# Oryza sativa Non-specific lipid-transfer protein (Os05g0477900)

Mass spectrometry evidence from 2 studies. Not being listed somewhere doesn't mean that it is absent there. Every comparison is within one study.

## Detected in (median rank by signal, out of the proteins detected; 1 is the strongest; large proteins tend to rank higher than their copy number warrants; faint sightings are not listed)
- seed [rank 330 of 6000 (1 study)]
- seedling [rank 540 of 4200 (1 study)]

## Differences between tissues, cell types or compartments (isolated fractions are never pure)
- seed vs leaf [Oryza sativa]: 350-fold higher (n=3)